## PP_0868 Glycine betaine/carnitine/choline ABC transporter, ATP-binding protein, putative, Pseudomonas putida [Q88PI2]

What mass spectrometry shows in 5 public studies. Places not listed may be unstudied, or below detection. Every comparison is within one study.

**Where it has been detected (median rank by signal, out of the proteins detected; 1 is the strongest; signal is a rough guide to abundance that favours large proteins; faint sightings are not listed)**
- cultured cells | no. 630 of 1800 (5 studies, 240 to 1200)

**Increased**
- Pseudomonas putida KT2440 wild-type strain cultures; glucose with acetate vs glucose alone: 1.7-fold (n=3)
- Pseudomonas putida KT2440 wild-type cells carrying plasmid pTE518; 1 g/L isoprenol vs glucose: quantified only in 1 g/L isoprenol (n=2)
- Pseudomonas putida KT2440 wild-type cells carrying plasmid pTE518; 2 g/L isoprenol vs glucose: quantified only in 2 g/L isoprenol (n=2)

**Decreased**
- engineered Pseudomonas putida KT2440 strain 2162 cells; fleQ deletion vs parent strain: 2.5-fold (n=4)
- engineered Pseudomonas putida KT2440 strain 2162 cells; gacA deletion vs parent strain: 6.3-fold (n=4)
- Pseudomonas putida KT2440 engineered strain 2595; 24 h vs 8 h in deepwell plates: 1.6-fold (n=3)
- Pseudomonas putida KT2440 engineered strain 2595; 48 h vs 8 h in deepwell plates: 1.7-fold (n=3)
- Pseudomonas putida KT2440 engineered strain 2595; 48 h vs 8 h in tubes: 5.7-fold (n=3)